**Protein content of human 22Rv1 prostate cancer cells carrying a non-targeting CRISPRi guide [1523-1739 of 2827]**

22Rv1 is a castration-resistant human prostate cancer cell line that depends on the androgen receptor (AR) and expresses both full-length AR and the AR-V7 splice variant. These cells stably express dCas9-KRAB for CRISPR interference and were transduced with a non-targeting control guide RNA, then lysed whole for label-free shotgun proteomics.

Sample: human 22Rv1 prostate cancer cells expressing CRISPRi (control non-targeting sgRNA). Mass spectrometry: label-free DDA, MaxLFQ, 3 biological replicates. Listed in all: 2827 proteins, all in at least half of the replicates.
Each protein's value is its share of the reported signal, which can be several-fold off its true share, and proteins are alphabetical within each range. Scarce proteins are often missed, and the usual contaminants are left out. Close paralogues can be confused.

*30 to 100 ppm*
- ATP-binding cassette sub-family F member 1 (ABCF1)
- Glycogen debranching enzyme (AGL)
- Alkyldihydroxyacetonephosphate synthase, peroxisomal (AGPS)
- Mitochondrial 10-formyltetrahydrofolate dehydrogenase (ALDH1L2)
- DCC-interacting protein 13-alpha (APPL1)
- Androgen receptor (AR)
- ADP-ribosylation factor-like protein 6-interacting protein 4 (ARL6IP4)
- Argininosuccinate lyase (ASL)
- Outer mitochondrial transmembrane helix translocase (ATAD1)
- Copper transport protein ATOX1 (ATOX1)
- Bromodomain adjacent to zinc finger domain protein 2A (BAZ2A)
- D-beta-hydroxybutyrate dehydrogenase, mitochondrial (BDH1)
- BRO1 domain-containing protein BROX (BROX)
- Protein BUD31 homolog (BUD31)
- Bystin (BYSL)
- UPF0598 protein C8orf82 (C8orf82)
- Pre-mRNA-processing factor 17 (CDC40)
- Cyclin-dependent kinase 11B (CDK11B)
- Cyclin-dependent kinase 9 (CDK9)
- Protein CDV3 homolog (CDV3)
- Charged multivesicular body protein 1a (CHMP1A)
- Chromatin accessibility complex protein 1 (CHRAC1)
- CAP-Gly domain-containing linker protein 1 (CLIP1)
- Mitochondrial disaggregase (CLPB)
- Putative lipid scramblase CLPTM1 (CLPTM1)
- Conserved oligomeric Golgi complex subunit 5 (COG5)
- Copine-1 (CPNE1)
- Cancer/testis antigen 1 (CTAG1A)
- Cathepsin B (CTSB)
- Drebrin-like protein (DBNL)
- Protein DDI1 homolog 2 (DDI2)
- ATP-dependent RNA helicase DDX18 (DDX18)
- ATP-dependent RNA helicase DDX50 (DDX50)
- DNA fragmentation factor subunit alpha (DFFA)
- Protein diaphanous homolog 1 (DIAPH1)
- Dimethyladenosine transferase (DIMT1)
- DnaJ homolog subfamily C member 9 (DNAJC9)
- Deoxyribonuclease-2-alpha (DNASE2)
- Developmentally-regulated GTP-binding protein 1 (DRG1)
- Cytoplasmic dynein 1 intermediate chain 2 (DYNC1I2)
- Dynein light chain roadblock-type 1 (DYNLRB1)
- Dynein light chain Tctex-type 1 (DYNLT1)
- Eukaryotic translation elongation factor 1 epsilon-1 (EEF1E1)
- Interferon-induced, double-stranded RNA-activated protein kinase (EIF2AK2)
- Translation initiation factor eIF2B subunit alpha (EIF2B1)
- Translation initiation factor eIF2B subunit delta (EIF2B4)
- Zinc phosphodiesterase ELAC protein 2 (ELAC2)
- Protein enabled homolog (ENAH)
- Endonuclease domain-containing 1 protein (ENDOD1)
- Epithelial cell adhesion molecule (EPCAM)
- Epidermal growth factor receptor kinase substrate 8-like protein 2 (EPS8L2)
- Endoplasmic reticulum-Golgi intermediate compartment protein 2 (ERGIC2)
- Erlin-2 (ERLIN2)
- FAS-associated factor 1 (FAF1)
- Oxaloacetate tautomerase FAHD1, mitochondrial (FAHD1)
- Protein FAM3C (FAM3C)
- Protein FAM50A (FAM50A)
- FAST kinase domain-containing protein 2, mitochondrial (FASTKD2)
- Peptidyl-prolyl cis-trans isomerase FKBP8 (FKBP8)
- FAD-dependent oxidoreductase domain-containing protein 1 (FOXRED1)
- Ferric-chelate reductase 1 (FRRS1)
- Tissue alpha-L-fucosidase (FUCA1)
- UDP-glucose 4-epimerase (GALE)
- Grancalcin (GCA)
- DNA replication complex GINS protein PSF3 (GINS3)
- Cytokine-like nuclear factor N-PAC (GLYR1)
- GMP reductase 2 (GMPR2)
- Guanine nucleotide-binding protein G(s) subunit alpha isoforms XLas (GNAS)
- Golgin subfamily B member 1 (GOLGB1)
- Glycerol-3-phosphate dehydrogenase 1-like protein (GPD1L)
- GrpE protein homolog 1, mitochondrial (GRPEL1)
- Glycogen synthase kinase-3 beta (GSK3B)
- Gelsolin (GSN)
- General transcription factor 3C polypeptide 5 (GTF3C5)
- 2-hydroxyacyl-CoA lyase 1 (HACL1)
- HCLS1-associated protein X-1 (HAX1)
- Protein HEXIM1 (HEXIM1)
- Protein HGH1 homolog (HGH1)
- Porphobilinogen deaminase (HMBS)
- Heterogeneous nuclear ribonucleoprotein H2 (HNRNPH2)
- 15-hydroxyprostaglandin dehydrogenase [NAD(+)] (HPGD)
- Heat shock factor-binding protein 1 (HSBP1)
- (3R)-3-hydroxyacyl-CoA dehydrogenase (HSD17B8)
- Hydroxysteroid dehydrogenase-like protein 2 (HSDL2)
- Heat shock-related 70 kDa protein 2 (HSPA2)
- Protein Red (IK)
- Isochorismatase domain-containing protein 2 (ISOC2)
- Inositol-3-phosphate synthase 1 (ISYNA1)
- Jupiter microtubule associated homolog 1 (JPT1)
- Lysine-specific histone demethylase 1A (KDM1A)
- Uncharacterized protein KIAA2013 (KIAA2013)
- Kinesin light chain 1 (KLC1)
- Importin subunit alpha-1 (KPNA2)
- Importin subunit alpha-4 (KPNA3)
- KRR1 small subunit processome component homolog (KRR1)
- Ladinin-1 (LAD1)
- Leucine--tRNA ligase, mitochondrial (LARS2)
- DNA ligase 3 (LIG3)
- Leucine-rich repeat flightless-interacting protein 1 (LRRFIP1)
- Cell growth-regulating nucleolar protein (LYAR)
- Dolichyl-diphosphooligosaccharide--protein glycosyltransferase subunit MAGT1 (MAGT1)
- Methylcrotonoyl-CoA carboxylase subunit alpha, mitochondrial (MCCC1)
- Mediator of DNA damage checkpoint protein 1 (MDC1)
- Protein MEMO1 (MEMO1)
- Methionine aminopeptidase 1 (METAP1)
- Mitochondrial intermediate peptidase (MIPEP)
- Corrinoid adenosyltransferase MMAB (MMAB)
- Large ribosomal subunit protein mL39 (MRPL39)
- Large ribosomal subunit protein mL45 (MRPL45)
- Large ribosomal subunit protein mL46 (MRPL46)
- Large ribosomal subunit protein mL50 (MRPL50)
- Small ribosomal subunit protein uS11m (MRPS11)
- Small ribosomal subunit protein mS22 (MRPS22)
- Small ribosomal subunit protein mS35 (MRPS35)
- Metastasis-associated protein MTA1 (MTA1)
- Exosome RNA helicase MTR4 (MTREX)
- Myosin-10 (MYH10)
- Gamma-soluble NSF attachment protein (NAPG)
- Condensin complex subunit 1 (NCAPD2)
- Nuclear cap-binding protein subunit 1 (NCBP1)
- Nck-associated protein 1 (NCKAP1)
- NADH dehydrogenase [ubiquinone] 1 alpha subcomplex subunit 13 (NDUFA13)
- NADH dehydrogenase [ubiquinone] 1 alpha subcomplex subunit 5 (NDUFA5)
- NADH dehydrogenase [ubiquinone] 1 alpha subcomplex subunit 7 (NDUFA7)
- NADH dehydrogenase [ubiquinone] 1 subunit C2 (NDUFC2)
- NADH dehydrogenase [ubiquinone] iron-sulfur protein 2, mitochondrial (NDUFS2)
- NADH dehydrogenase [ubiquinone] iron-sulfur protein 7, mitochondrial (NDUFS7)
- Serine/threonine-protein kinase Nek7 (NEK7)
- Nuclear factor 1 B-type (NFIB)
- Nuclear factor 1 X-type (NFIX)
- RNA-binding protein NOB1 (NOB1)
- BOS complex subunit NOMO3 (NOMO3)
- NSFL1 cofactor p47 (NSFL1C)
- 5'-nucleotidase domain-containing protein 2 (NT5DC2)
- N-terminal Xaa-Pro-Lys N-methyltransferase 1 (NTMT1)
- Cytosolic Fe-S cluster assembly factor NUBP2 (NUBP2)
- Nucleobindin-2 (NUCB2)
- Nuclear ubiquitous casein and cyclin-dependent kinase substrate 1 (NUCKS1)
- Nuclear pore complex protein Nup107 (NUP107)
- Protein O-GlcNAcase (OGA)
- Dynamin-like GTPase OPA1, mitochondrial (OPA1)
- Oxysterol-binding protein 1 (OSBP)
- Oxysterol-binding protein-related protein 8 (OSBPL8)
- Esterase OVCA2 (OVCA2)
- Protein kinase C and casein kinase substrate in neurons protein 2 (PACSIN2)
- Protein PAXX (PAXX)
- Proline-, glutamic acid- and leucine-rich protein 1 (PELP1)
- Prefoldin subunit 4 (PFDN4)
- Prefoldin subunit 5 (PFDN5)
- Profilin-2 (PFN2)
- Phosphoglucomutase-1 (PGM1)
- Phospholipase A-2-activating protein (PLAA)
- DNA-directed RNA polymerase I subunit RPA49 (POLR1E)
- DNA-directed RNA polymerase II subunit RPB2 (POLR2B)
- Suppressor of SWI4 1 homolog (PPAN)
- Peptidyl-prolyl cis-trans isomerase E (PPIE)
- Peptidyl-prolyl cis-trans isomerase-like 1 (PPIL1)
- Protein phosphatase 1A (PPM1A)
- Protein phosphatase methylesterase 1 (PPME1)
- Proline-rich protein PRCC (PRCC)
- 5'-AMP-activated protein kinase catalytic subunit alpha-1 (PRKAA1)
- U4/U6 small nuclear ribonucleoprotein Prp4 (PRPF4)
- Protein PRRC1 (PRRC1)
- Proteasome subunit beta type-3 (PSMB3)
- Polypyrimidine tract-binding protein 3 (PTBP3)
- Queuine tRNA-ribosyltransferase catalytic subunit 1 (QTRT1)
- Ras-related protein Rab-18 (RAB18)
- Ras-related protein Rab-6A (RAB6A)
- mRNA export factor RAE1 (RAE1)
- Ral GTPase-activating protein subunit beta (RALGAPB)
- Splicing factor 45 (RBM17)
- ATP-dependent DNA helicase Q1 (RECQL)
- Replication factor C subunit 1 (RFC1)
- Mitochondrial Rho GTPase 1 (RHOT1)
- E3 ubiquitin-protein ligase RING1 (RING1)
- Regulation of nuclear pre-mRNA domain-containing protein 1A (RPRD1A)
- Phosphatidylinositol-3-phosphatase SAC1 (SACM1L)
- Secretory carrier-associated membrane protein 3 (SCAMP3)
- Sec1 family domain-containing protein 1 (SCFD1)
- Secretogranin-3 (SCG3)
- Scinderin (SCIN)
- Protein scribble homolog (SCRIB)
- Selenide, water dikinase 1 (SEPHS1)
- Serpin H1 (SERPINH1)
- Small glutamine-rich tetratricopeptide repeat-containing protein alpha (SGTA)
- Paired amphipathic helix protein Sin3a (SIN3A)
- Mitochondrial dicarboxylate carrier (SLC25A10)
- Electrogenic aspartate/glutamate antiporter SLC25A13, mitochondrial (SLC25A13)
- Structural maintenance of chromosomes protein 2 (SMC2)
- Structural maintenance of chromosomes flexible hinge domain-containing protein 1 (SMCHD1)
- Spermine synthase (SMS)
- Sorting nexin-1 (SNX1)
- Sorting nexin-6 (SNX6)
- Protein SON (SON)
- Signal peptidase complex subunit 1 (SPCS1)
- Spectrin beta chain, non-erythrocytic 1 (SPTBN1)
- Syntaxin-6 (STX6)
- Tubulin-specific chaperone D (TBCD)
- Transcription elongation regulator 1 (TCERG1)
- Protein TFG (TFG)
- THO complex subunit 2 (THOC2)
- Mitochondrial import inner membrane translocase subunit Tim13 (TIMM13)
- Mitochondrial import inner membrane translocase subunit TIM50 (TIMM50)
- Calcium load-activated calcium channel (TMCO1)
- Thiol S-methyltransferase TMT1B (TMT1B)
- tRNA methyltransferase 10 homolog C (TRMT10C)
- UDP-N-acetylhexosamine pyrophosphorylase (UAP1)
- Ubiquitin recognition factor in ER-associated degradation protein 1 (UFD1)
- Regulator of nonsense transcripts 1 (UPF1)
- Vimentin (VIM)
- Vacuolar protein sorting-associated protein 4A (VPS4A)
- Vacuolar protein sorting-associated protein 4B (VPS4B)
- WW domain-binding protein 2 (WBP2)
- WD repeat-containing protein 36 (WDR36)
- Xaa-Pro aminopeptidase 1 (XPNPEP1)
- Synaptobrevin homolog YKT6 (YKT6)
- Zinc finger Ran-binding domain-containing protein 2 (ZRANB2)